Proteome of Streptomyces coelicolor chromosome-change strain 9H1B versus wild type (rows 1–245 of 737)

Streptomyces coelicolor colonies contain sub-populations with gross chromosome changes, chiefly deletions and amplifications at the ends of the linear chromosome, which produce more antibiotics at a cost in fitness. Strain 9H1B, one such isolate, and the wild type were grown as colonies on soya flour–mannitol agar for five days. Their whole-colony proteomes were then compared by label-free mass spectrometry.

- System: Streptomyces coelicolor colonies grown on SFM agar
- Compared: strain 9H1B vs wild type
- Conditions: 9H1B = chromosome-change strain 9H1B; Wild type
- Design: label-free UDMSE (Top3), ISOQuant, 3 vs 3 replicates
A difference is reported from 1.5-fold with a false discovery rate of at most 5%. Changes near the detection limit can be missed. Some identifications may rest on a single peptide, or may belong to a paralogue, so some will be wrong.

Of 2049 proteins compared, 352 were higher and 385 lower in “9H1B” than in “Wild type”.

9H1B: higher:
- Actinorhodin polyketide synthase bifunctional cyclase/dehydratase (SCO5090): 120×, q=1e-07
- Actinorhodin polyketide putative beta-ketoacyl synthase 2 (SCO5088): 85×, q=1e-07
- UspA domain-containing protein (SCO0200): 80×, q=1e-05
- Actinorhodin polyketide putative beta-ketoacyl synthase 1 (SCO5087): 77×, q=1e-07
- SCO5078: 57×, q=3e-06
- SCO5081: 54×, q=6e-06
- Zinc-containing dehydrogenase (SCO0179): 38×, q=1e-07
- Putative ketoacyl reductase (actIII): 35×, q=2e-07
- SCO5080: 32×, q=1e-07
- Alcohol dehydrogenase (SCO0199): 31×, q=4e-06
- FAD-binding protein (SCO6281): 27×, q=2e-06
- Elongation factor G-binding protein C-terminal treble-clef zinc-finger domain-containing protein (SCO0795): 25×, q=7e-07
- Calcineurin-like phosphoesterase domain-containing protein (SCO6075): 24×, q=1e-06
- Oxidoreductase (SCO5073): 21×, q=4e-07
- Hydroxylacyl-CoA dehydrogenase (SCO5071): 20×, q=2e-06
- PIG-L family deacetylase (SCO0394): 17×, q=2e-06
- Hydroxylacyl-CoA dehydrogenase (SCO5072): 16×, q=2e-05
- Actinorhodin polyketide dimerase (actVB): 14×, q=4e-07
- SCO5079: 13×, q=2e-07
- Secreted protein (SCO3097): 12×, q=1e-06
- SCO5075: 10×, q=3e-07
- Dehydratase (SCO5074): 10×, q=2e-07
- Possible regulator protein (SCO0168): 9.5×, q=2e-07
- Epoxide hydrolase (SCO6277): 8.9×, q=4e-05
- 3-oxoacyl-[acyl-carrier protein] reductase (SCO6282): 8.8×, q=1e-05
- UspA domain-containing protein (SCO0198): 8.7×, q=4e-06
- Glycerol-3-phosphate dehydrogenase (SCO1661): 8.6×, q=1e-05
- LuxR family two-component response regulator (SCO0204): 8.1×, q=4e-07
- SPOR domain-containing protein (SCO5101): 6.5×, q=7e-06
- Glycerol operon regulatory protein (SCO1872): 6.4×, q=2e-07
- Coproporphyrinogen III oxidase (SCO6041): 6.1×, q=2e-06
- Oxidoreductase (SCO0848): 6.1×, q=1e-05
- Oxidoreductase (SCO3092): 5.9×, q=2e-06
- Lipoprotein (SCO0930): 5.7×, q=1e-06
- (S)-ureidoglycine aminohydrolase cupin domain-containing protein (SCO6433): 5.6×, q=4e-05
- NAD(P)-binding domain-containing protein (SCO6283): 5.4×, q=0.0007
- Reductase (SCO6264): 4.9×, q=0.0001
- Pyruvate, phosphate dikinase (SCO2494): 4.9×, q=3e-07
- Diaminobutyrate-pyruvate aminotransferase (SCO6279): 4.7×, q=2e-05
- SCO3945: 4.7×, q=1e-05
- ABC-transporter metal-binding lipoprotein (SCO2505): 4.5×, q=0.0005
- SCO6834: 4.5×, q=0.0002
- Probable phosphoketolase (SCO0617): 4.4×, q=2e-05
- SCO5077: 4.3×, q=2e-07
- Class I SAM-dependent methyltransferase (SCO4873): 4.1×, q=0.0002
- Transaldolase 1 (tal1): 4.1×, q=1e-05
- Transcription regulator PadR N-terminal domain-containing protein (SCO1366): 4×, q=9e-06
- Acetylornithine aminotransferase (argD): 3.9×, q=0.02
- Uncharacterized protein (SCO5389): 3.8×, q=4e-05
- Glutamate--cysteine ligase (SCO1373): 3.7×, q=1e-05
- Oxidoreductase (Putative secreted protein) (SCO0229): 3.6×, q=0.008
- CysO-cysteine peptidase (SCO2913): 3.6×, q=0.0008
- Cupin type-2 domain-containing protein (SCO4689): 3.5×, q=0.0001
- Membrane protein (SCO4584): 3.4×, q=3e-05
- 6,7-dimethyl-8-ribityllumazine synthase (ribH): 3.4×, q=0.003
- Transcriptional regulator (SCO4754): 3.4×, q=0.0008
- Membrane protein (SCO1422): 3.4×, q=0.0007
- Gp5/Type VI secretion system Vgr protein OB-fold domain-containing protein (SCO4246): 3.4×, q=0.01
- Membrane protein (SCO5952): 3.4×, q=1e-05
- SCO4950: 3.4×, q=0.0009
- Integral membrane transport protein (SCO4031): 3.3×, q=6e-05
- Exopolysaccharide phosphotransferase SCO2594 (SCO2594): 3.3×, q=3e-05
- Secreted protein (SCO6276): 3.2×, q=0.0001
- SCO4948: 3.2×, q=0.0002
- Carboxyl transferase (SCO5535): 3.1×, q=8e-06
- Pyruvate, phosphate dikinase (SCO0208): 3.1×, q=1e-05
- Ribosomal protein uS12 methylthiotransferase RimO (rimO): 3.1×, q=0.001
- DNA polymerase (SCO6084): 3×, q=0.0001
- Secreted protein (SCO3222): 3×, q=0.0001
- Lactose phosphotransferase system repressor (SCO1897): 2.9×, q=1e-05
- VOC domain-containing protein (SCO1841): 2.9×, q=1e-05

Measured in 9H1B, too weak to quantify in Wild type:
- Actinorhodin polyketide synthase acyl carrier protein (SCO5089): 3/3 replicates
- Transglutaminase-like domain-containing protein (SCO1086): 3/3 replicates
- TetR family transcriptional regulator (SCO0428): 3/3 replicates
- SCO0217: 3/3 replicates
- Probable actinorhodin operon activatory protein (actII-4): 3/3 replicates
- Oxidoreductase (SCO0158): 3/3 replicates
- Two component system response regulator (SCO4020): 3/3 replicates
- MoaD/ThiS family protein (SCO2911): 3/3 replicates
- Transcriptional regulator (SCO2440): 3/3 replicates
- Esterase (SCO0329): 3/3 replicates
- SCO7066: 3/3 replicates
- Regulatory protein (SCO6286): 3/3 replicates
- Membrane protein (SCO1782): 3/3 replicates
- DUF4440 domain-containing protein (SCO1178): 3/3 replicates
- DNA-binding protein (SCO0174): 3/3 replicates
- Serine/threonine-protein kinase PkaB (pkaB): 3/3 replicates
- Phosphonopyruvate decarboxylase (SCO6824): 3/3 replicates
- Decarboxylase (SCO6284): 3/3 replicates
- CBS domain-containing protein (SCO0169): 3/3 replicates
- Methyltransferase (SCO1555): 3/3 replicates
- Glycerol-3-phosphate dehydrogenase [NAD(P)+] (gpsA): 3/3 replicates
- Lipoprotein (SCO5458): 3/3 replicates
- Nucleoside/nucleotide kinase family protein (SCO0723): 3/3 replicates
- 4-hydroxyphenylpyruvic acid dioxygenase (SCO3229): 3/3 replicates
- Uncharacterized protein (SCO6019): 3/3 replicates
- Hydrolase (Putative secreted protein) (SCO0960): 3/3 replicates
- Pyridoxamine 5'-phosphate oxidase family protein (SCO0214): 3/3 replicates
- Amidohydrolase-related domain-containing protein (SCO1861): 3/3 replicates
- SAM-dependent methyltransferase (SCO6607): 3/3 replicates
- Secreted protein (SCO0335): 3/3 replicates
- Globin (SCO2671): 3/3 replicates
- Hydrolase TatD (SCO3239): 3/3 replicates
- FMN-binding domain-containing protein (SCO1574): 3/3 replicates
- SCO5285: 3/3 replicates
- Oxidoreductase (SCO1803): 3/3 replicates
- SCO3248: 3/3 replicates
- HTH cro/C1-type domain-containing protein (SCO2246): 3/3 replicates

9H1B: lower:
- Secreted protein (SCO7657): 68×, q=5e-06
- NADH-quinone oxidoreductase subunit B 1 (nuoB1): 68×, q=0.0001
- Secreted protein (SCO7453): 54×, q=5e-07
- SCO7443: 37×, q=6e-07
- SCO7590: 28×, q=5e-07
- Nucleotide-binding protein (SCO7699): 24×, q=1e-07
- SCO1630: 21×, q=1e-07
- Histidine kinase/HSP90-like ATPase domain-containing protein (SCO6749): 17×, q=7e-07
- Cytochrome P450 (SCO1626): 16×, q=1e-07
- SAM-dependent methyltransferase (SCO7404): 13×, q=2e-06
- Putative (5-formylfuran-3-yl)methyl phosphate synthase (SCO6440): 13×, q=1e-06
- SCO1628: 12×, q=6e-06
- Regulatory protein (SCO7324): 12×, q=3e-06
- Germacradienol/geosmin synthase (cyc2): 10×, q=2e-07
- SCO7511: 9.3×, q=6e-06
- Hydrolase (SCO3487): 9.2×, q=2e-05
- Peptide chain release factor 1 (SCO6513): 8.3×, q=2e-05
- GntR-family regulatory protein (SCO5100): 8.1×, q=2e-06
- Zinc-binding dehydrogenase (SCO0320): 7.8×, q=0.01
- DUF4193 domain-containing protein (SCO5864): 7.7×, q=5e-05
- Glycosyl hydrolase (SCO3481): 7.4×, q=2e-05
- Lipoprotein (SCO0638): 7.1×, q=2e-05
- Uncharacterized protein (SCO7102): 6.6×, q=5e-05
- Geranyl diphosphate 2-C-methyltransferase (SCO7701): 6.4×, q=8e-06
- 3,6-anhydro-alpha-L-galactonate cycloisomerase (SCO3480): 6.3×, q=7e-05
- 3,6-anhydro-alpha-L-galactose dehydrogenase (SCO3486): 6×, q=0.0002
- Chaperone protein HtpG (htpG): 6×, q=1e-05
- ABC transport protein (SCO0374): 5.5×, q=0.0001
- Peptide transport system secreted peptide binding protein (SCO5716): 5.3×, q=1e-06
- N-acetylmuramoyl-L-alanine amidase (SCO7250): 5.2×, q=8e-05
- SAM-dependent methyltransferase (SCO7617): 4.9×, q=7e-05
- Sporulation protein (SCO0247): 4.8×, q=9e-05
- Lysozyme (SCO0591): 4.7×, q=2e-07
- Dehydrogenase (SCO3478): 4.6×, q=6e-05
- AAA+ ATPase domain-containing protein (SCO5270): 4.6×, q=4e-06
- Putative polyketide beta-ketoacyl synthase 2 (SCO5317): 4.4×, q=2e-05
- SCO6497: 4.3×, q=0.0002
- Pyridoxamine 5'-phosphate oxidase N-terminal domain-containing protein (SCO6611): 4.2×, q=2e-05
- Gas vesicle protein A2 (gvpA2): 4.2×, q=0.0002
- 4-hydroxyphenylpyruvate dioxygenase (hpd): 4.1×, q=0.0001
- Secreted sugar-binding protein (SCO3484): 4.1×, q=5e-05
- Putative polyketide hydroxylase (SCO5321): 4.1×, q=4e-05
- DeoR-family transcriptional regulator (SCO4920): 3.9×, q=1e-06
- PRC and DUF2382 domain-containing protein (SCO0919): 3.8×, q=5e-05
- N-acetylmuramoyl-L-alanine amidase (SCO1172): 3.8×, q=0.0003
- Uncharacterized protein (SCO3538): 3.7×, q=0.003
- Secreted protein (SCO0297): 3.6×, q=0.005
- Pyridoxamine 5'-phosphate oxidase N-terminal domain-containing protein (SCO1156): 3.6×, q=0.002
- SCO6409: 3.6×, q=0.0003
- RCK C-terminal domain-containing protein (SCO5783): 3.5×, q=0.0003
- Secreted protein (SCO5995): 3.5×, q=1e-06
- SCO1428: 3.4×, q=0.0008
- HTH cro/C1-type domain-containing protein (SCO4678): 3.4×, q=0.0001
- Methyltransferase domain-containing protein (SCO6549): 3.3×, q=0.0003
- Integral membrane protein (SCO0932): 3.3×, q=1e-06
- Hemerythrin-like domain-containing protein (SCO7371): 3.3×, q=0.0002
- SCO0585: 3.3×, q=0.001
- Neutral metalloproteinase (SCO2529): 3.2×, q=3e-06
- 4-hydroxy-3-methylbut-2-en-1-yl diphosphate synthase (flavodoxin) 2 (ispG2): 3.2×, q=0.0003
- Peptide deformylase 4 (def4): 3.2×, q=0.0003
- RNA polymerase sigma factor (SCO4908): 3.2×, q=0.0002
- SCO6501: 3.2×, q=0.007
- Oxidoreductase (SCO0714): 3.2×, q=0.0002
- TetR-family transcriptional regulatory protein (SCO4480): 3.1×, q=1e-05
- LacI-family transcriptional regulator (SCO3485): 3.1×, q=8e-06
- TsaA-like domain-containing protein (SCO6948): 3.1×, q=0.04
- Secreted protein (SCO3456): 3.1×, q=3e-05
- SCO4779: 3.1×, q=0.001
- SCO5975: 3×, q=4e-05
- Membrane protein (SCO2616): 3×, q=5e-05
- Membrane protein (SCO5834): 3×, q=9e-07
- ATP binding protein (SCO4026): 2.9×, q=0.0003

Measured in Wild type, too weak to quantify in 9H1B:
- SCO7510: 3/3 replicates
- Calcium binding protein (SCO7647): 3/3 replicates
- Secreted protein (SCO7191): 3/3 replicates
- Oxidoreductase (SCO7356): 3/3 replicates
- Regulatory protein (SCO7252): 3/3 replicates
- Oxidoreductase (SCO7654): 3/3 replicates
- O-methyltransferase (SCO7452): 3/3 replicates
- Ion channel subunit (SCO7271): 3/3 replicates
- Oxidoreductase (SCO7319): 3/3 replicates
- AIM24 family protein (SCO7293): 3/3 replicates
- N-acetyltransferase domain-containing protein (SCO7730): 3/3 replicates
- ABM domain-containing protein (SCO7451): 3/3 replicates
- 2-methylisoborneol synthase (SCO7700): 3/3 replicates
- Possible binding-protein-dependent transport lipoprotein (SCO7399): 3/3 replicates
- Oxidoreducatse (SCO7286): 3/3 replicates
- Isochorismatase (SCO7455): 3/3 replicates
- SCO1627: 3/3 replicates
- Oxidoreductase (SCO7655): 3/3 replicates
- Regulatory protein (SCO7310): 3/3 replicates
- Glutathione-dependent aldehyde dehydrogenase (SCO6706): 3/3 replicates
- Chemotaxis protein (SCO7255): 3/3 replicates
- GntR-family transcriptional regulator (SCO7168): 3/3 replicates
- DUF427 domain-containing protein (SCO7130): 3/3 replicates
- 2-deoxy-scyllo-inosamine dehydrogenase (SCO3477): 3/3 replicates
- Anti-sigma factor antagonist (SCO7323): 3/3 replicates
- 3-oxoacyl-[acyl-carrier protein] reductase (SCO7266): 3/3 replicates
- Lipoprotein (SCO7434): 3/3 replicates
- DoxX family protein (SCO7372): 3/3 replicates
- Secreted protein (SCO2348): 3/3 replicates
- Anti-sigma factor antagonist (SCO7573): 3/3 replicates
- Lyase (SCO7171): 3/3 replicates
- Hydrolase (SCO7359): 3/3 replicates
- Isomerase (SCO7630): 3/3 replicates
- Co-chaperone DjlA N-terminal domain-containing protein (SCO7481): 3/3 replicates
- 1,4-alpha-glucan branching enzyme GlgB 2 (glgB2): 3/3 replicates
- Coenzyme Q-binding protein COQ10 START domain-containing protein (SCO3688): 3/3 replicates
- Regulatory protein (SCO4412): 3/3 replicates
- Glycoside hydrolase family 125 protein (SCO0061): 3/3 replicates
- SCO7338: 3/3 replicates
- PPM-type phosphatase domain-containing protein (SCO2667): 3/3 replicates
- Peptide transport ATP-binding protein (SCO5712): 3/3 replicates
- FAD-dependent oxidoreductase 2 FAD-binding domain-containing protein (SCO7304): 3/3 replicates
- Secreted solute binding protein (SCO6070): 3/3 replicates
- Coenzyme Q-binding protein COQ10 START domain-containing protein (SCO7524): 3/3 replicates
- Stress-inducible protein (SCO7299): 3/3 replicates
- Decarboxylase (SCO2823): 3/3 replicates
- VOC domain-containing protein (SCO7267): 3/3 replicates
- UspA domain-containing protein (SCO7247): 3/3 replicates
- Nucleotidyltransferase (SCO1931): 3/3 replicates
- Sugar hydrolase (SCO5235): 3/3 replicates
- Pyridine nucleotide-disulfide oxidoreductase domain-containing protein 2 (SCO7241): 3/3 replicates
- D-hydantoinase (hyuA): 3/3 replicates
- GlcNAc-PI de-N-acetylase (SCO7632): 3/3 replicates
- Polyketide synthase (SCO7221): 3/3 replicates
- PPM-type phosphatase domain-containing protein (SCO7321): 3/3 replicates
- Membrane protein (SCO0143): 3/3 replicates
- TetR-family transcriptional regulator (SCO5209): 3/3 replicates
- Ascorbate-specific PTS system EIIA component (SCO0137): 3/3 replicates
- NAD kinase 1 (nadK1): 3/3 replicates
- protein-serine/threonine phosphatase (SCO7320): 3/3 replicates
- DNA primase/polymerase bifunctional N-terminal domain-containing protein (SCO4398): 3/3 replicates
- N-acetyltransferase domain-containing protein (SCO5134): 3/3 replicates
- Dehydrogenase (SCO6496): 3/3 replicates
- Methyltransferase type 11 domain-containing protein (SCO3340): 3/3 replicates
- SCO2882: 3/3 replicates

Actinorhodin biosynthesis proteins rise strongly (SCO5090 about 118-fold), and actII-4 and SCO5089 are detected only in the mutant. A group of proteins encoded at SCO0198–SCO0204, including UspA-domain proteins, an alcohol dehydrogenase and a LuxR-family regulator, also goes up. Many right-end SCO7xxx proteins fall or are not detected, including 2-methylisoborneol synthase. Geosmin synthase is about 10-fold lower, and enzymes of 3,6-anhydro-L-galactose catabolism (SCO3480, SCO3486) are about 6-fold lower.